# Ovariectomy versus sham surgery: lipids of gonadal white adipose tissue in high-fat-fed female mice

Female C57BL/6J mice were ovariectomized or sham-operated at 3–4 weeks of age and fed a high-fat diet (60% of calories from fat) for 16 weeks from 6 weeks of age. Lipids from whole gonadal white adipose tissue were compared by untargeted reversed-phase LC-MS/MS in positive ion mode. Ovariectomy removes the ovaries, the main source of circulating estrogens, and mimics some aspects of menopause.

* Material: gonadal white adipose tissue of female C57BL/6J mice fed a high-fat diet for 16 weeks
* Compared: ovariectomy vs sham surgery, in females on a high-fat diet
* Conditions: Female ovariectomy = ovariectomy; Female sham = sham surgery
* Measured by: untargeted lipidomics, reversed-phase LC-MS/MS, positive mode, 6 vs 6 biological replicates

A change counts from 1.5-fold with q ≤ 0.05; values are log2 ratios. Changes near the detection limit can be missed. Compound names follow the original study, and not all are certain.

Of 161 compounds compared, none was higher and 1 lower in “Female ovariectomy” than in “Female sham”.

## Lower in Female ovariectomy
PE 36:5: -1.7, 6/6 agree.

One species, PE 36:5, a phosphatidylethanolamine likely carrying a highly unsaturated fatty acid, differs clearly after ovariectomy, and it is lower. Male mice, whether castrated or not, resemble the ovariectomized females for this lipid, which fits a dependence on ovarian hormones.